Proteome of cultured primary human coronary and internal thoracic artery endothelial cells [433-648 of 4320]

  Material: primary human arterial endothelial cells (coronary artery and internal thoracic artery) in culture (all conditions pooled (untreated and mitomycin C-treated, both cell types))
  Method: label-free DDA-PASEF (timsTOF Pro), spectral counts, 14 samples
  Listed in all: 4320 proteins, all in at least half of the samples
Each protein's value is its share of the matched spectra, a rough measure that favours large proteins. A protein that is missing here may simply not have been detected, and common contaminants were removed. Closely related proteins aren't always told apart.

| Rank | Gene | Protein name | Share (%) |
| --- | --- | --- | --- |
| 433 | UNC45A | Protein unc-45 homolog A | 0.054 |
| 434 | DOCK6 | Dedicator of cytokinesis protein 6 | 0.054 |
| 435 | SUPT16H | FACT complex subunit SPT16 | 0.054 |
| 436 | MTHFD1L | Monofunctional C1-tetrahydrofolate synthase, mitochondrial | 0.054 |
| 437 | ACADVL | Very long-chain specific acyl-CoA dehydrogenase, mitochondrial | 0.054 |
| 438 | USP5 | Ubiquitin carboxyl-terminal hydrolase 5 | 0.054 |
| 439 | PSMD6 | 26S proteasome non-ATPase regulatory subunit 6 | 0.054 |
| 440 | FLOT1 | Flotillin-1 | 0.054 |
| 441 | RPL5 | Large ribosomal subunit protein uL18 | 0.054 |
| 442 | ITGA6 | Integrin alpha-6 | 0.054 |
| 443 | LONP1 | Lon protease homolog, mitochondrial | 0.053 |
| 444 | H1-2 | Histone H1.2 | 0.053 |
| 445 | PPP1R12A | Protein phosphatase 1 regulatory subunit 12A | 0.053 |
| 446 | NT5E | 5'-nucleotidase | 0.053 |
| 447 | SERPINB6 | Serpin B6 | 0.053 |
| 448 | ITPR3 | Inositol 1,4,5-trisphosphate-gated calcium channel ITPR3 | 0.053 |
| 449 | ACSL4 | Long-chain-fatty-acid--CoA ligase 4 | 0.053 |
| 450 | RPL10A | Large ribosomal subunit protein uL1 | 0.053 |
| 451 | RPL9 | Large ribosomal subunit protein uL6 | 0.053 |
| 452 | SRP68 | Signal recognition particle subunit SRP68 | 0.052 |
| 453 | RANGAP1 | Ran GTPase-activating protein 1 | 0.052 |
| 454 | EIF3E | Eukaryotic translation initiation factor 3 subunit E | 0.052 |
| 455 | AP3D1 | AP-3 complex subunit delta-1 | 0.052 |
| 456 | LTA4H | Leukotriene A-4 hydrolase | 0.052 |
| 457 | CSDE1 | Cold shock domain-containing protein E1 | 0.052 |
| 458 | PPFIBP1 | Liprin-beta-1 | 0.052 |
| 459 | DDX39B | Spliceosome RNA helicase DDX39B | 0.051 |
| 460 | ARHGAP18 | Rho GTPase-activating protein 18 | 0.051 |
| 461 | RPS9 | Small ribosomal subunit protein uS4 | 0.051 |
| 462 | HNRNPUL1 | Heterogeneous nuclear ribonucleoprotein U-like protein 1 | 0.051 |
| 463 | PSMD13 | 26S proteasome non-ATPase regulatory subunit 13 | 0.051 |
| 464 | ILF2 | Interleukin enhancer-binding factor 2 | 0.051 |
| 465 | LIMA1 | LIM domain and actin-binding protein 1 | 0.051 |
| 466 | CPT1A | Carnitine O-palmitoyltransferase 1, liver isoform | 0.051 |
| 467 | TWF2 | Twinfilin-2 | 0.051 |
| 468 | MAPK1 | Mitogen-activated protein kinase 1 | 0.051 |
| 469 | NAPA | Alpha-soluble NSF attachment protein | 0.051 |
| 470 | G3BP1 | Ras GTPase-activating protein-binding protein 1 | 0.051 |
| 471 | DOCK4 | Dedicator of cytokinesis protein 4 | 0.051 |
| 472 | NDUFS1 | NADH-ubiquinone oxidoreductase 75 kDa subunit, mitochondrial | 0.051 |
| 473 | PAFAH1B1 | Platelet-activating factor acetylhydrolase IB subunit beta | 0.051 |
| 474 | JUP | Junction plakoglobin | 0.05 |
| 475 | INF2 | Inverted formin-2 | 0.05 |
| 476 | ZNF185 | Zinc finger protein 185 | 0.05 |
| 477 | SF3A1 | Splicing factor 3A subunit 1 | 0.05 |
| 478 | CLIC1 | Chloride intracellular channel protein 1 | 0.05 |
| 479 | PSMD5 | 26S proteasome non-ATPase regulatory subunit 5 | 0.05 |
| 480 | DDX6 | Probable ATP-dependent RNA helicase DDX6 | 0.05 |
| 481 | FH | Fumarate hydratase, mitochondrial | 0.05 |
| 482 | PTGR1 | Prostaglandin reductase 1 | 0.05 |
| 483 | PAK2 | Serine/threonine-protein kinase PAK 2 | 0.05 |
| 484 | TMEM43 | Transmembrane protein 43 | 0.05 |
| 485 | SLC25A3 | Solute carrier family 25 member 3 | 0.05 |
| 486 | COMT | Catechol O-methyltransferase | 0.049 |
| 487 | HNRNPC | Heterogeneous nuclear ribonucleoproteins C1/C2 | 0.049 |
| 488 | ACIN1 | Apoptotic chromatin condensation inducer in the nucleus | 0.049 |
| 489 | NSF | Vesicle-fusing ATPase | 0.049 |
| 490 | APEX1 | DNA repair nuclease/redox regulator APEX1 | 0.049 |
| 491 | RHOC | Rho-related GTP-binding protein RhoC | 0.049 |
| 492 | ENG | Endoglin | 0.049 |
| 493 | CNN3 | Calponin-3 | 0.049 |
| 494 | CUL2 | Cullin-2 | 0.049 |
| 495 | GNB1 | Guanine nucleotide-binding protein G(I)/G(S)/G(T) subunit beta-1 | 0.049 |
| 496 | CNN2 | Calponin-2 | 0.048 |
| 497 | VPS13C | Intermembrane lipid transfer protein VPS13C | 0.048 |
| 498 | USO1 | General vesicular transport factor p115 | 0.048 |
| 499 | DPP3 | Dipeptidyl peptidase 3 | 0.048 |
| 500 | AP3B1 | AP-3 complex subunit beta-1 | 0.048 |
| 501 | RPS6 | Small ribosomal subunit protein eS6 | 0.048 |
| 502 | SEC24C | Protein transport protein Sec24C | 0.048 |
| 503 | CAST | Calpastatin | 0.048 |
| 504 | AHCY | Adenosylhomocysteinase | 0.048 |
| 505 | RPL18A | Large ribosomal subunit protein eL20 | 0.048 |
| 506 | CSRP1 | Cysteine and glycine-rich protein 1 | 0.048 |
| 507 | PRKCSH | Glucosidase 2 subunit beta | 0.047 |
| 508 | NAP1L1 | Nucleosome assembly protein 1-like 1 | 0.047 |
| 509 | SARS1 | Serine--tRNA ligase, cytoplasmic | 0.047 |
| 510 | PCBP1 | Poly(rC)-binding protein 1 | 0.047 |
| 511 | RPS7 | Small ribosomal subunit protein eS7 | 0.047 |
| 512 | SLC12A2 | Solute carrier family 12 member 2 | 0.047 |
| 513 | CHD4 | Chromodomain-helicase-DNA-binding protein 4 | 0.047 |
| 514 | IPO4 | Importin-4 | 0.047 |
| 515 | ACSL3 | Fatty acid CoA ligase Acsl3 | 0.047 |
| 516 | CEP170 | Centrosomal protein of 170 kDa | 0.047 |
| 517 | PSMA7 | Proteasome subunit alpha type-7 | 0.047 |
| 518 | MYL6 | Myosin light polypeptide 6 | 0.047 |
| 519 | CTPS1 | CTP synthase 1 | 0.047 |
| 520 | LRRC59 | Leucine-rich repeat-containing protein 59 | 0.047 |
| 521 | CDH5 | Cadherin-5 | 0.047 |
| 522 | CD109 | CD109 antigen | 0.047 |
| 523 | SLC25A13 | Electrogenic aspartate/glutamate antiporter SLC25A13, mitochondrial | 0.047 |
| 524 | OLA1 | Obg-like ATPase 1 | 0.047 |
| 525 | SQSTM1 | Sequestosome-1 | 0.047 |
| 526 | AP2A2 | AP-2 complex subunit alpha-2 | 0.046 |
| 527 | LMAN2 | Vesicular integral-membrane protein VIP36 | 0.046 |
| 528 | DLD | Dihydrolipoyl dehydrogenase, mitochondrial | 0.046 |
| 529 | AKR1B1 | Aldo-keto reductase family 1 member B1 | 0.046 |
| 530 | LASP1 | LIM and SH3 domain protein 1 | 0.046 |
| 531 | AP2M1 | AP-2 complex subunit mu | 0.046 |
| 532 | PLOD3 | Multifunctional procollagen lysine hydroxylase and glycosyltransferase LH3 | 0.046 |
| 533 | TNKS1BP1 | 182 kDa tankyrase-1-binding protein | 0.046 |
| 534 | SRP72 | Signal recognition particle subunit SRP72 | 0.046 |
| 535 | ANXA4 | Annexin A4 | 0.046 |
| 536 | NME1 | Nucleoside diphosphate kinase A | 0.046 |
| 537 | SQOR | Sulfide:quinone oxidoreductase, mitochondrial | 0.046 |
| 538 | SUN2 | SUN domain-containing protein 2 | 0.046 |
| 539 | NOP58 | Nucleolar protein 58 | 0.046 |
| 540 | PSMA6 | Proteasome subunit alpha type-6 | 0.046 |
| 541 | ZC3HAV1 | Zinc finger CCCH-type antiviral protein 1 | 0.046 |
| 542 | COPS4 | COP9 signalosome complex subunit 4 | 0.046 |
| 543 | PDIA6 | Protein disulfide-isomerase A6 | 0.045 |
| 544 | PRKAR1A | cAMP-dependent protein kinase type I-alpha regulatory subunit | 0.045 |
| 545 | COLGALT1 | Procollagen galactosyltransferase 1 | 0.045 |
| 546 | YES1 | Tyrosine-protein kinase Yes | 0.045 |
| 547 | GSTO1 | Glutathione S-transferase omega-1 | 0.045 |
| 548 | IARS2 | Isoleucine--tRNA ligase, mitochondrial | 0.045 |
| 549 | MMRN2 | Multimerin-2 | 0.045 |
| 550 | FBL | rRNA 2'-O-methyltransferase fibrillarin | 0.045 |
| 551 | SRRM2 | Serine/arginine repetitive matrix protein 2 | 0.045 |
| 552 | CCDC47 | PAT complex subunit CCDC47 | 0.045 |
| 553 | TOP1 | DNA topoisomerase 1 | 0.045 |
| 554 | NQO1 | NAD(P)H dehydrogenase [quinone] 1 | 0.045 |
| 555 | MAT2A | S-adenosylmethionine synthase isoform type-2 | 0.045 |
| 556 | P4HA1 | Prolyl 4-hydroxylase subunit alpha-1 | 0.045 |
| 557 | UGP2 | UTP--glucose-1-phosphate uridylyltransferase | 0.045 |
| 558 | EEF1D | Elongation factor 1-delta | 0.045 |
| 559 | VAT1 | Synaptic vesicle membrane protein VAT-1 homolog | 0.045 |
| 560 | CAPNS1 | Calpain small subunit 1 | 0.045 |
| 561 | PIR | Pirin | 0.045 |
| 562 | RSL1D1 | Ribosomal L1 domain-containing protein 1 | 0.045 |
| 563 | ABCE1 | ATP-binding cassette sub-family E member 1 | 0.045 |
| 564 | APMAP | Adipocyte plasma membrane-associated protein | 0.045 |
| 565 | KHSRP | Far upstream element-binding protein 2 | 0.045 |
| 566 | PPP2CB | Serine/threonine-protein phosphatase 2A catalytic subunit beta isoform | 0.044 |
| 567 | CTSB | Cathepsin B | 0.044 |
| 568 | DSTN | Destrin | 0.044 |
| 569 | CALM1 | Calmodulin-1 | 0.044 |
| 570 | DYNC1I2 | Cytoplasmic dynein 1 intermediate chain 2 | 0.044 |
| 571 | LIMS1 | LIM and senescent cell antigen-like-containing domain protein 1 | 0.044 |
| 572 | RBMX | RNA-binding motif protein, X chromosome | 0.044 |
| 573 | JAK1 | Tyrosine-protein kinase JAK1 | 0.044 |
| 574 | YWHAH | 14-3-3 protein eta | 0.044 |
| 575 | CAVIN2 | Caveolae-associated protein 2 | 0.044 |
| 576 | EIF2A | Eukaryotic translation initiation factor 2A | 0.044 |
| 577 | HNRNPR | Heterogeneous nuclear ribonucleoprotein R | 0.044 |
| 578 | ERAP2 | Endoplasmic reticulum aminopeptidase 2 | 0.044 |
| 579 | RPS12 | Small ribosomal subunit protein eS12 | 0.043 |
| 580 | OTUB1 | Ubiquitin thioesterase OTUB1 | 0.043 |
| 581 | NAGK | N-acetyl-D-glucosamine kinase | 0.043 |
| 582 | TRAP1 | Heat shock protein 75 kDa, mitochondrial | 0.043 |
| 583 | YWHAB | 14-3-3 protein beta/alpha | 0.043 |
| 584 | SMARCA5 | SWI/SNF-related matrix-associated actin-dependent regulator of chromatin subfamily A member 5 | 0.043 |
| 585 | RPS10 | Small ribosomal subunit protein eS10 | 0.043 |
| 586 | PUF60 | Poly(U)-binding-splicing factor PUF60 | 0.043 |
| 587 | ASPH | Aspartyl/asparaginyl beta-hydroxylase | 0.043 |
| 588 | ARHGDIA | Rho GDP-dissociation inhibitor 1 | 0.043 |
| 589 | CAPZA2 | F-actin-capping protein subunit alpha-2 | 0.043 |
| 590 | LGALS1 | Galectin-1 | 0.043 |
| 591 | IGF2R | Cation-independent mannose-6-phosphate receptor | 0.043 |
| 592 | FUBP1 | Far upstream element-binding protein 1 | 0.043 |
| 593 | IDE | Insulin-degrading enzyme | 0.043 |
| 594 | RPS18 | Small ribosomal subunit protein uS13 | 0.043 |
| 595 | AGPS | Alkyldihydroxyacetonephosphate synthase, peroxisomal | 0.043 |
| 596 | NUCB1 | Nucleobindin-1 | 0.043 |
| 597 | WASHC5 | WASH complex subunit 5 | 0.043 |
| 598 | NUDC | Nuclear migration protein nudC | 0.043 |
| 599 | ARHGEF1 | Rho guanine nucleotide exchange factor 1 | 0.043 |
| 600 | TFRC | Transferrin receptor protein 1 | 0.043 |
| 601 | PARK7 | Parkinson disease protein 7 | 0.043 |
| 602 | SEC24D | Protein transport protein Sec24D | 0.042 |
| 603 | ALDH9A1 | 4-trimethylaminobutyraldehyde dehydrogenase | 0.042 |
| 604 | MYL12B | Myosin regulatory light chain 12B | 0.042 |
| 605 | EIF2S2 | Eukaryotic translation initiation factor 2 subunit 2 | 0.042 |
| 606 | PLAA | Phospholipase A-2-activating protein | 0.042 |
| 607 | TMSB4X | Thymosin beta-4 | 0.042 |
| 608 | FDXR | NADPH:adrenodoxin oxidoreductase, mitochondrial | 0.042 |
| 609 | FBLIM1 | Filamin-binding LIM protein 1 | 0.042 |
| 610 | PSMD7 | 26S proteasome non-ATPase regulatory subunit 7 | 0.042 |
| 611 | PRDX4 | Peroxiredoxin-4 | 0.042 |
| 612 | SLC3A2 | Amino acid transporter heavy chain SLC3A2 | 0.042 |
| 613 | CDC42BPB | Serine/threonine-protein kinase MRCK beta | 0.042 |
| 614 | ADH5 | Alcohol dehydrogenase class-3 | 0.042 |
| 615 | RBM14 | RNA-binding protein 14 | 0.042 |
| 616 | VASP | Vasodilator-stimulated phosphoprotein | 0.042 |
| 617 | CPNE3 | Copine-3 | 0.042 |
| 618 | GFM1 | Elongation factor G, mitochondrial | 0.042 |
| 619 | CNTNAP1 | Contactin-associated protein 1 | 0.042 |
| 620 | RAB14 | Ras-related protein Rab-14 | 0.042 |
| 621 | UBAP2L | Ubiquitin-associated protein 2-like | 0.042 |
| 622 | PSMB5 | Proteasome subunit beta type-5 | 0.042 |
| 623 | NUP93 | Nuclear pore complex protein Nup93 | 0.042 |
| 624 | PDIA5 | Protein disulfide-isomerase A5 | 0.042 |
| 625 | DYNC1LI2 | Cytoplasmic dynein 1 light intermediate chain 2 | 0.042 |
| 626 | DKC1 | H/ACA ribonucleoprotein complex subunit DKC1 | 0.042 |
| 627 | RAB7A | Ras-related protein Rab-7a | 0.042 |
| 628 | BCAP31 | B-cell receptor-associated protein 31 | 0.042 |
| 629 | DCTN2 | Dynactin subunit 2 | 0.042 |
| 630 | ACACA | Acetyl-CoA carboxylase 1 | 0.041 |
| 631 | PITPNB | Phosphatidylinositol transfer protein beta isoform | 0.041 |
| 632 | MAP1S | Microtubule-associated protein 1S | 0.041 |
| 633 | NUP155 | Nuclear pore complex protein Nup155 | 0.041 |
| 634 | PHB2 | Prohibitin-2 | 0.041 |
| 635 | MOGS | Mannosyl-oligosaccharide glucosidase | 0.041 |
| 636 | RPS17 | Small ribosomal subunit protein eS17 | 0.041 |
| 637 | NANS | N-acetylneuraminate-9-phosphate synthase | 0.041 |
| 638 | PFKM | ATP-dependent 6-phosphofructokinase, muscle type | 0.041 |
| 639 | OXCT1 | Succinyl-CoA:3-ketoacid coenzyme A transferase 1, mitochondrial | 0.041 |
| 640 | GRHPR | Glyoxylate reductase/hydroxypyruvate reductase | 0.041 |
| 641 | CAV1 | Caveolin-1 | 0.041 |
| 642 | LARP1 | La-related protein 1 | 0.041 |
| 643 | GPX1 | Glutathione peroxidase 1 | 0.041 |
| 644 | EIF5A | Eukaryotic translation initiation factor 5A-1 | 0.041 |
| 645 | LETM1 | Mitochondrial proton/calcium exchanger protein | 0.041 |
| 646 | VDAC3 | Non-selective voltage-gated ion channel VDAC3 | 0.041 |
| 647 | DBNL | Drebrin-like protein | 0.041 |
| 648 | USP7 | Ubiquitin carboxyl-terminal hydrolase 7 | 0.041 |